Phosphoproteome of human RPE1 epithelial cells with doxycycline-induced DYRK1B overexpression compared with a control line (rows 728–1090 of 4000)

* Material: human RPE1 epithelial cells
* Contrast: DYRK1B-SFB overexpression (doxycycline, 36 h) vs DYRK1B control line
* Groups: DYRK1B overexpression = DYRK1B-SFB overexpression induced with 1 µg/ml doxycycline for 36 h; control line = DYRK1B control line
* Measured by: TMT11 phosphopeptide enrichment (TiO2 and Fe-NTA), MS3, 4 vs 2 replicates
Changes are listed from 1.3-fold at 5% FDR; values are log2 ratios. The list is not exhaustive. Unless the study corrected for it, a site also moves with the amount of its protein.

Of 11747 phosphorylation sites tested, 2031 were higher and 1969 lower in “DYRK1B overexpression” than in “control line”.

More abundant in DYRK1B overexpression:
VIM S8 [P08670]: +1.2, 4/4 agree; EIF3A S584 [Q14152]: +1.2, 4/4 agree; BICC1 S766 [Q9H694]: +1.2, 4/4 agree; HNRNPA1 S6 [P09651]: +1.2, 4/4 agree; GPR176 S352 [Q14439]: +1.2, 4/4 agree; EGFR S1162 [P00533]: +1.2, 4/4 agree; EGFR S1166 [P00533]: +1.2, 4/4 agree; MVB12A S170 [Q96EY5]: +1.2, 4/4 agree; ZFTA Y589 and/or Y593 [C9JLR9]: +1.2, 4/4 agree; RB1CC1 S257 [Q8TDY2]: +1.2, 4/4 agree; MAGI1 T1359 [Q96QZ7]: +1.2, 4/4 agree; PCM1 S93 [Q15154]: +1.2, 4/4 agree; PLXDC2 S506 [Q6UX71]: +1.2, 4/4 agree; LRP1 S4520 [Q07954]: +1.2, 4/4 agree; EPB41L1 S782 [Q9H4G0]: +1.2, 4/4 agree; ADNP S709 [Q9H2P0]: +1.2, 4/4 agree; ABI1 S231 [Q8IZP0]: +1.2, 4/4 agree; NCOA7 S89 [Q8NI08]: +1.2, 4/4 agree; SH3RF3 S731 [Q8TEJ3]: +1.2, 4/4 agree; BCLAF1 S690 [Q9NYF8]: +1.2, 4/4 agree; MIDEAS S923 [Q6PJG2]: +1.2, 4/4 agree; PUM2 S178 [Q8TB72]: +1.2, 4/4 agree; RPL23 S41 [P62829]: +1.2, 4/4 agree; AHNAK T5824 [Q09666]: +1.2, 4/4 agree; NUP35 S100 [Q8NFH5]: +1.2, 4/4 agree; ARHGAP39 S604 [Q9C0H5]: +1.2, 4/4 agree; TPD52 S159 [P55327]: +1.2, 4/4 agree.
PPP3CA S469 [Q08209]: +1.2, 4/4 agree; TNS1 S463 [Q9HBL0]: +1.2, 4/4 agree; ITSN2 S884 [Q9NZM3]: +1.2, 4/4 agree; CCDC102A S28 [Q96A19]: +1.2, 4/4 agree; TAGLN2 S163 [P37802]: +1.2, 4/4 agree; EDC4 S6 [Q6P2E9]: +1.2, 4/4 agree; CHCHD3 Y49 [Q9NX63]: +1.2, 4/4 agree; DCP1A S60 [Q9NPI6]: +1.2, 4/4 agree; PSMD11 S14 [O00231]: +1.2, 4/4 agree; AMPD2 S80 [Q01433]: +1.2, 4/4 agree; DLG1 S571 [Q12959]: +1.2, 4/4 agree; CTNND1 T308 [O60716]: +1.2, 4/4 agree; ZC3H3 S383 [Q8IXZ2]: +1.2, 4/4 agree; EML4 S146 [Q9HC35]: +1.2, 4/4 agree; SNRPA1 S197 [P09661]: +1.2, 4/4 agree; PDE1C S3 [Q14123]: +1.2, 4/4 agree; RPL23A S43 [P62750]: +1.2, 4/4 agree; MTA1 S449 [Q13330]: +1.2, 4/4 agree; KBTBD6 S204 and/or S208 [Q86V97]: +1.1, 4/4 agree; NIBAN1 S646 [Q9BZQ8]: +1.1, 4/4 agree; WDR59 S564 [Q6PJI9]: +1.1, 4/4 agree; ARHGEF17 S142 [Q96PE2]: +1.1, 4/4 agree; EPHA2 S570 [P29317]: +1.1, 4/4 agree; SUGP1 S411 [Q8IWZ8]: +1.1, 4/4 agree; DDX3X S83 [O00571]: +1.1, 4/4 agree; ADD1 S12 [P35611]: +1.1, 4/4 agree; CCDC6 S240 [Q16204]: +1.1, 4/4 agree.
MPRIP S1016 [Q6WCQ1]: +1.1, 4/4 agree; PEBP1 S52 [P30086]: +1.1, 4/4 agree; POR S63 [P16435]: +1.1, 4/4 agree; TICRR S923 [Q7Z2Z1]: +1.1, 4/4 agree; ADRB2 S246 [P07550]: +1.1, 4/4 agree; NOB1 S404 [Q9ULX3]: +1.1, 4/4 agree; UBA1 S810 [P22314]: +1.1, 4/4 agree; ARHGEF12 S637 [Q9NZN5]: +1.1, 4/4 agree; ATXN2L S341 [Q8WWM7]: +1.1, 4/4 agree; SEC23IP S926 [Q9Y6Y8]: +1.1, 4/4 agree; ARHGEF1 T695 [Q92888]: +1.1, 4/4 agree; UFD1 S129 [Q92890]: +1.1, 4/4 agree; ZBTB3 S362 [Q9H5J0]: +1.1, 4/4 agree; RSF1 S1245 [Q96T23]: +1.1, 4/4 agree; SGTA S84 [O43765]: +1.1, 4/4 agree; SNX29 S810 [Q8TEQ0]: +1.1, 4/4 agree; RBM34 S28 [P42696]: +1.1, 4/4 agree; PHLDB1 T580 [Q86UU1]: +1.1, 4/4 agree; NUFIP2 S572 [Q7Z417]: +1.1, 4/4 agree; ATXN2 T741 [Q99700]: +1.1, 4/4 agree; JUP S182 [P14923]: +1.1, 4/4 agree; SBF1 S1078 [O95248]: +1.1, 4/4 agree; GOLGA4 S71 [Q13439]: +1.1, 4/4 agree; CDC23 S588 [Q9UJX2]: +1.1, 4/4 agree; OPTN S177 [Q96CV9]: +1.1, 4/4 agree; NUPR1 S58 [O60356]: +1.1, 4/4 agree; EXOC2 S432 [Q96KP1]: +1.1, 4/4 agree.
ZC3H13 S370 [Q5T200]: +1.1, 4/4 agree; ZC3H13 S380 [Q5T200]: +1.1, 4/4 agree; STMN1 S4 [P16949]: +1.1, 4/4 agree; TNPO1 S32 [Q92973]: +1.1, 4/4 agree; KLC4 S565 [Q9NSK0]: +1.1, 4/4 agree; CCNY S25 [Q8ND76]: +1.1, 4/4 agree; ABCF3 S116 [Q9NUQ8]: +1.1, 4/4 agree; SMARCAD1 S132 [Q9H4L7]: +1.1, 4/4 agree; MTMR12 T568 [Q9C0I1]: +1.1, 4/4 agree; NFATC4 S311 [Q14934]: +1.1, 4/4 agree; RB1 S37 [P06400]: +1.1, 4/4 agree; BICC1 S637 [Q9H694]: +1.1, 4/4 agree; RPAP2 S429 [Q8IXW5]: +1.1, 4/4 agree; SPDL1 S515 [Q96EA4]: +1.1, 4/4 agree; TEX10 T31 [Q9NXF1]: +1.1, 4/4 agree; GRAMD1A S14 [Q96CP6]: +1.1, 4/4 agree; GTF2F1 T446 [P35269]: +1.1, 4/4 agree; ZNF185 S453 [O15231]: +1.1, 4/4 agree; TSSC4 S321 [Q9Y5U2]: +1.1, 4/4 agree; IRF2BPL S334 [Q9H1B7]: +1.1, 4/4 agree; HDLBP S904 [Q00341]: +1.1, 4/4 agree; RAB11FIP1 S280 [Q6WKZ4]: +1.1, 4/4 agree; TPR S2061 [P12270]: +1.1, 4/4 agree; DOT1L T900 [Q8TEK3]: +1.1, 4/4 agree; DOT1L S902 [Q8TEK3]: +1.1, 4/4 agree; DHCR7 S14 [Q9UBM7]: +1.1, 4/4 agree; NAV1 S90 [Q8NEY1]: +1.1, 4/4 agree.
UBR5 S2241 [O95071]: +1.1, 4/4 agree; LMOD1 S133 [P29536]: +1.1, 4/4 agree; TRIM28 S501 [Q13263]: +1.1, 4/4 agree; CRIM1 S1002 [Q9NZV1]: +1.1, 4/4 agree; ASAP2 S820 [O43150]: +1.1, 4/4 agree; PKP2 S251 [Q99959]: +1.1, 4/4 agree; SRRM2 S1152 [Q9UQ35]: +1.1, 4/4 agree; SLC15A4 S298 [Q8N697]: +1.1, 4/4 agree; MAPK1 Y25 and/or Y30 and/or Y36 [P28482]: +1.1, 4/4 agree; DBN1 S601 [Q16643]: +1.1, 4/4 agree; AKAP8 S112 [O43823]: +1.1, 4/4 agree; RPS20 S93 [P60866]: +1.1, 4/4 agree; HUWE1 T2889 [Q7Z6Z7]: +1.1, 4/4 agree; PPP2R5D S573 [Q14738]: +1.1, 4/4 agree; PARG S286 [Q86W56]: +1.1, 4/4 agree; DSG2 S701 [Q14126]: +1.1, 4/4 agree; PPM1G T199 [O15355]: +1.1, 4/4 agree; TNS2 S825 [Q63HR2]: +1.1, 4/4 agree; SEPTIN9 S4 [Q9UHD8]: +1.1, 4/4 agree; PATJ S522 [Q8NI35]: +1.1, 4/4 agree; FLNC T1079 [Q14315]: +1.1, 4/4 agree; FILIP1L T998 [Q4L180]: +1.1, 4/4 agree; PRRC2A S1489 [P48634]: +1.1, 4/4 agree; KMT2D T1195 [O14686]: +1.1, 4/4 agree; VGLL4 S149 [Q14135]: +1.1, 4/4 agree; SNX33 S169 [Q8WV41]: +1.1, 4/4 agree; ARHGAP21 T1860 [Q5T5U3]: +1.1, 4/4 agree.
SPG21 S304 [Q9NZD8]: +1.1, 4/4 agree; MTSS2 S579 [Q765P7]: +1.1, 4/4 agree; NOP56 S563 [O00567]: +1.1, 4/4 agree; C2CD2 S435 [Q9Y426]: +1.1, 4/4 agree; STUB1 S191 [Q9UNE7]: +1.1, 4/4 agree; FLNC S2623 [Q14315]: +1.1, 4/4 agree; KIAA1217 S361 [Q5T5P2]: +1.1, 4/4 agree; GIT1 Y598 [Q9Y2X7]: +1.1, 4/4 agree; CIC S1405 [Q96RK0]: +1.1, 4/4 agree; TGM2 S216 [P21980]: +1.1, 4/4 agree; MFSD6 S733 [Q6ZSS7]: +1.1, 4/4 agree; SYNE1 S6230 [Q8NF91]: +1.0, 4/4 agree; PRUNE2 S586 [Q8WUY3]: +1.0, 4/4 agree; PARP4 S1335 [Q9UKK3]: +1.0, 4/4 agree; RPTOR S721 [Q8N122]: +1.0, 4/4 agree; PAXX S152 [Q9BUH6]: +1.0, 4/4 agree; TP53BP2 S556 [Q13625]: +1.0, 4/4 agree; PNN S84 [Q9H307]: +1.0, 4/4 agree; RYBP T215 [Q8N488]: +1.0, 4/4 agree; CRTC2 S613 [Q53ET0]: +1.0, 4/4 agree; RHBDF2 S385 [Q6PJF5]: +1.0, 4/4 agree; ADGRE5 S818 [P48960]: +1.0, 4/4 agree; CCDC71L T185 [Q8N9Z2]: +1.0, 4/4 agree; SAP130 S442 [Q9H0E3]: +1.0, 4/4 agree; EIF4ENIF1 T792 [Q9NRA8]: +1.0, 4/4 agree; EIF4B S312 [P23588]: +1.0, 4/4 agree; MAST2 S900 [Q6P0Q8]: +1.0, 4/4 agree.
SPIRE1 S507 [Q08AE8]: +1.0, 4/4 agree; PGM1 S117 [P36871]: +1.0, 4/4 agree; ITGA3 T1044 [P26006]: +1.0, 4/4 agree; AKT1 S122 [P31749]: +1.0, 4/4 agree; ZRANB1 S697 [Q9UGI0]: +1.0, 4/4 agree; TGFB1I1 S164 [O43294]: +1.0, 4/4 agree; RRP7A S19 [Q9Y3A4]: +1.0, 4/4 agree; DOCK7 S929 [Q96N67]: +1.0, 4/4 agree; ARHGEF17 S79 [Q96PE2]: +1.0, 4/4 agree; ITSN1 S981 [Q15811]: +1.0, 4/4 agree; JPH2 S469 [Q9BR39]: +1.0, 4/4 agree; PHLDB2 T404 [Q86SQ0]: +1.0, 4/4 agree; CAPZA1 S9 [P52907]: +1.0, 4/4 agree; PRICKLE1 S683 [Q96MT3]: +1.0, 4/4 agree; BAG3 T285 [O95817]: +1.0, 4/4 agree; FNTA S373 [P49354]: +1.0, 4/4 agree; CLIP1 S306 [P30622]: +1.0, 4/4 agree; ARHGAP1 S51 [Q07960]: +1.0, 4/4 agree; TNKS1BP1 S920 [Q9C0C2]: +1.0, 4/4 agree; DDX51 S103 [Q8N8A6]: +1.0, 4/4 agree.

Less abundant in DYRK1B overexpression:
LRRFIP1 S714 [Q32MZ4]: -1.2, 4/4 agree; PPP1R18 T199 [Q6NYC8]: -1.2, 4/4 agree; ARGLU1 S58 [Q9NWB6]: -1.2, 4/4 agree; PLPBP S8 [O94903]: -1.2, 4/4 agree; NPM1 S70 [P06748]: -1.2, 4/4 agree; UNG S63 [P13051]: -1.2, 4/4 agree; DLGAP5 T661 [Q15398]: -1.2, 4/4 agree; PLEC S1435 [Q15149]: -1.2, 4/4 agree; RAD9A S387 [Q99638]: -1.2, 4/4 agree.
PRR12 S332 [Q9ULL5]: -1.2, 4/4 agree; PRKDC S3366 [P78527]: -1.2, 4/4 agree; MCM2 S27 [P49736]: -1.2, 4/4 agree; ZC3H18 S74 [Q86VM9]: -1.2, 4/4 agree; KIF4A T799 [O95239]: -1.2, 4/4 agree; MNX1 S79 [P50219]: -1.2, 4/4 agree; ZNF703 S185 [Q9H7S9]: -1.2, 4/4 agree; SRSF4 S442 [Q08170]: -1.2, 4/4 agree; GTF3C2 S167 [Q8WUA4]: -1.2, 4/4 agree.
PSD3 T1019 [Q9NYI0]: -1.2, 4/4 agree; TP53BP1 S1430 [Q12888]: -1.2, 4/4 agree; GGNBP2 S360 [Q9H3C7]: -1.2, 4/4 agree; ZNF358 T489 [Q9NW07]: -1.2, 4/4 agree; PXDC1 S150 [Q5TGL8]: -1.2, 4/4 agree; BRIP1 T113 [Q9BX63]: -1.2, 4/4 agree; RALGAPA1 S860 [Q6GYQ0]: -1.2, 4/4 agree; TMEM51 S115 [Q9NW97]: -1.2, 4/4 agree; ZFAND3 S129 [Q9H8U3]: -1.2, 4/4 agree.
FAM111A S26 [Q96PZ2]: -1.2, 4/4 agree; RECQL5 S815 [O94762]: -1.2, 4/4 agree; TRAF4 S426 [Q9BUZ4]: -1.2, 4/4 agree; CLASP1 S559 [Q7Z460]: -1.2, 4/4 agree; HSP90AB1 Y301 [P08238]: -1.2, 4/4 agree; BTAF1 S234 [O14981]: -1.2, 4/4 agree; IL17RA S708 [Q96F46]: -1.2, 4/4 agree; SIPA1L3 S401 [O60292]: -1.2, 4/4 agree; FZR1 S138 [Q9UM11]: -1.1, 4/4 agree.
SRFBP1 S203 [Q8NEF9]: -1.1, 4/4 agree; FBXO42 S367 [Q6P3S6]: -1.1, 4/4 agree; MAP1B S1252 [P46821]: -1.1, 4/4 agree; KDM5C S1359 [P41229]: -1.1, 4/4 agree; POU2F1 T270 [P14859]: -1.1, 4/4 agree; NUDC S139 [Q9Y266]: -1.1, 4/4 agree; KLHL41 S64 [O60662]: -1.1, 4/4 agree; AHNAK T218 [Q09666]: -1.1, 4/4 agree; ITPRID2 S746 [P28290]: -1.1, 4/4 agree.
GAS2L3 S452 [Q86XJ1]: -1.1, 4/4 agree; NUP153 S529 [P49790]: -1.1, 4/4 agree; BLOC1S4 Y132 [Q9NUP1]: -1.1, 4/4 agree; SMTN S514 [P53814]: -1.1, 4/4 agree; MTCL1 S263 [Q9Y4B5]: -1.1, 4/4 agree; RFC1 S156 [P35251]: -1.1, 4/4 agree; ZMYM6 S397 [O95789]: -1.1, 4/4 agree; RRBP1 T274 [Q9P2E9]: -1.1, 4/4 agree; WAPL S77 [Q7Z5K2]: -1.1, 4/4 agree.
TK1 S231 [P04183]: -1.1, 4/4 agree; SMNDC1 S201 [O75940]: -1.1, 4/4 agree; MGRN1 S524 [O60291]: -1.1, 4/4 agree; ZNF532 S307 [Q9HCE3]: -1.1, 4/4 agree; MKI67 S3249 [P46013]: -1.1, 4/4 agree; UCKL1 S56 [Q9NWZ5]: -1.1, 4/4 agree; CLCC1 S509 [Q96S66]: -1.1, 4/4 agree; PNISR S286 [Q8TF01]: -1.1, 4/4 agree; NUP214 S678 [P35658]: -1.1, 4/4 agree.
JMJD1C S652 [Q15652]: -1.1, 4/4 agree; DCTN1 T108 [Q14203]: -1.1, 4/4 agree; NIPBL S349 [Q6KC79]: -1.1, 4/4 agree; LPIN1 S294 [Q14693]: -1.1, 4/4 agree; AHNAK S3360 [Q09666]: -1.1, 4/4 agree; IRS1 S374 [P35568]: -1.1, 4/4 agree; APOL2 S250 [Q9BQE5]: -1.1, 4/4 agree; ELF1 S168 [P32519]: -1.1, 4/4 agree; ANKHD1 S1679 [Q8IWZ3]: -1.1, 4/4 agree.
ILF3 S384 [Q12906]: -1.1, 4/4 agree; ACD S25 [Q96AP0]: -1.1, 4/4 agree; RBL1 T385 [P28749]: -1.1, 4/4 agree; KIF15 S568 [Q9NS87]: -1.1, 4/4 agree; CHAMP1 S427 [Q96JM3]: -1.1, 4/4 agree; MAP7D3 S461 [Q8IWC1]: -1.1, 4/4 agree; AKAP11 T981 [Q9UKA4]: -1.1, 4/4 agree; NONO T450 [Q15233]: -1.1, 4/4 agree; MKI67 T1764 [P46013]: -1.1, 4/4 agree.
KMT2D S4822 [O14686]: -1.1, 2/2 agree; ANLN S54 [Q9NQW6]: -1.1, 4/4 agree; LIG1 T183 [P18858]: -1.1, 4/4 agree; TNS1 S1431 [Q9HBL0]: -1.1, 4/4 agree; MAP4 S696 [P27816]: -1.1, 4/4 agree; YEATS2 S402 [Q9ULM3]: -1.1, 4/4 agree; THOC2 T1285 [Q8NI27]: -1.1, 4/4 agree; MKI67 S1861 [P46013]: -1.1, 4/4 agree; AFDN S1782 [P55196]: -1.1, 4/4 agree.
ZYX S281 [Q15942]: -1.1, 4/4 agree; TRAPPC9 S953 [Q96Q05]: -1.1, 4/4 agree; MYBBP1A S1163 [Q9BQG0]: -1.1, 4/4 agree; NUP153 S192 [P49790]: -1.1, 4/4 agree; RPP38 S235 [P78345]: -1.1, 4/4 agree; SPAG1 S418 [Q07617]: -1.1, 4/4 agree; ACTN4 T615 [O43707]: -1.1, 4/4 agree; LUC7L2 S354 [Q9Y383]: -1.1, 4/4 agree; MCMBP S154 [Q9BTE3]: -1.0, 4/4 agree.
NOP2 S732 [P46087]: -1.0, 4/4 agree; HDLBP S944 [Q00341]: -1.0, 4/4 agree; TP53BP1 S1618 [Q12888]: -1.0, 4/4 agree; NEK1 S664 [Q96PY6]: -1.0, 4/4 agree; SMPD2 S80 and/or S86 [O60906]: -1.0, 4/4 agree; MAP1B T1932 [P46821]: -1.0, 4/4 agree; ADCY6 S54 [O43306]: -1.0, 4/4 agree; TIMELESS S1173 [Q9UNS1]: -1.0, 4/4 agree; LMO7 T753 [Q8WWI1]: -1.0, 4/4 agree.
UNKL S15 [Q9H9P5]: -1.0, 4/4 agree; DNMT1 S127 [P26358]: -1.0, 4/4 agree; TOP2A S1247 [P11388]: -1.0, 4/4 agree; DDX21 S89 [Q9NR30]: -1.0, 4/4 agree; TERF2 S365 [Q15554]: -1.0, 4/4 agree; KIAA1671 S465 [Q9BY89]: -1.0, 4/4 agree; AKAP13 S983 [Q12802]: -1.0, 4/4 agree; EIF4B S409 [P23588]: -1.0, 4/4 agree; SCML2 S590 [Q9UQR0]: -1.0, 4/4 agree.
CEP170 S667 [Q5SW79]: -1.0, 4/4 agree; HMGA2 S44 [P52926]: -1.0, 4/4 agree; PIK3C2A S108 [O00443]: -1.0, 4/4 agree; MARK2 S619 [Q7KZI7]: -1.0, 4/4 agree; DIAPH3 S1093 [Q9NSV4]: -1.0, 4/4 agree; RAD18 S471 [Q9NS91]: -1.0, 4/4 agree; LUZP1 S57 [Q86V48]: -1.0, 4/4 agree; RPRD2 S614 [Q5VT52]: -1.0, 4/4 agree; BCL9L S813 [Q86UU0]: -1.0, 4/4 agree.
BTAF1 S237 [O14981]: -1.0, 4/4 agree; FNBP4 S432 [Q8N3X1]: -1.0, 4/4 agree; RAPGEF1 S463 [Q13905]: -1.0, 4/4 agree; FLAD1 S106 [Q8NFF5]: -1.0, 4/4 agree; LMNA S212 [P02545]: -1.0, 4/4 agree; SVIL S238 [O95425]: -1.0, 4/4 agree; ABCC1 S919 [P33527]: -1.0, 4/4 agree; SRSF2 S206 and/or S208 [Q01130]: -1.0, 4/4 agree; USP24 S1943 [Q9UPU5]: -1.0, 4/4 agree.
JMY S974 [Q8N9B5]: -1.0, 4/4 agree; BRD3 S263 [Q15059]: -1.0, 4/4 agree; CASP8AP2 S567 [Q9UKL3]: -1.0, 4/4 agree; HTT S1179 [P42858]: -1.0, 4/4 agree; CCDC61 S373 and/or S376 [Q9Y6R9]: -1.0, 4/4 agree; UNK S385 [Q9C0B0]: -1.0, 4/4 agree; ICE1 S1903 [Q9Y2F5]: -1.0, 4/4 agree; ATP8B1 S1226 [O43520]: -1.0, 4/4 agree; NCOR2 S1251 [Q9Y618]: -1.0, 4/4 agree.
BCL9L S88 [Q86UU0]: -1.0, 4/4 agree; KIF23 S867 [Q02241]: -1.0, 4/4 agree; SCRIB S835 [Q14160]: -1.0, 4/4 agree; PYGO2 T302 [Q9BRQ0]: -1.0, 4/4 agree; UBL7 S242 [Q96S82]: -1.0, 4/4 agree; SASH1 S407 [O94885]: -1.0, 4/4 agree; MPDZ T358 [O75970]: -1.0, 4/4 agree; SMARCC2 S321 [Q8TAQ2]: -1.0, 4/4 agree; PTPN14 S642 [Q15678]: -1.0, 4/4 agree.
OBSL1 S10 [O75147]: -1.0, 4/4 agree; FOSL2 S320 [P15408]: -1.0, 4/4 agree; MCM2 S41 [P49736]: -1.0, 4/4 agree; FANCD2 S1412 [Q9BXW9]: -1.0, 4/4 agree; KCTD3 S664 [Q9Y597]: -1.0, 4/4 agree; KTN1 S556 [Q86UP2]: -1.0, 4/4 agree; CALD1 S724 [Q05682]: -1.0, 4/4 agree; CD2BP2 S49 [O95400]: -1.0, 4/4 agree; ILRUN S215 [Q9H6K1]: -1.0, 4/4 agree.
MYO1C S736 [O00159]: -1.0, 4/4 agree; AKAP12 T295 [Q02952]: -1.0, 4/4 agree; SNAP23 S23 [O00161]: -1.0, 4/4 agree; AHNAK S5762 [Q09666]: -1.0, 4/4 agree; SCAF4 T237 [O95104]: -1.0, 4/4 agree; TFDP1 T388 [Q14186]: -1.0, 4/4 agree; APIP S87 [Q96GX9]: -1.0, 4/4 agree; CEP170 S1165 [Q5SW79]: -1.0, 4/4 agree; OCIAD1 S108 [Q9NX40]: -1.0, 4/4 agree.
Q6ZSR9 S93 (Uncharacterized protein FLJ45252): -1.0, 4/4 agree; ZRANB3 S569 [Q5FWF4]: -1.0, 4/4 agree; PPP1R13L S134 [Q8WUF5]: -1.0, 4/4 agree; LMNA T19 [P02545]: -1.0, 4/4 agree; DPYSL2 T509 [Q16555]: -1.0, 4/4 agree; TRIP12 S1036 [Q14669]: -1.0, 4/4 agree; TCOF1 T1270 [Q13428]: -1.0, 4/4 agree; CTPS1 S578 [P17812]: -1.0, 4/4 agree; DOT1L S1104 [Q8TEK3]: -1.0, 4/4 agree.
RIMS2 S400 [Q9UQ26]: -0.9, 4/4 agree.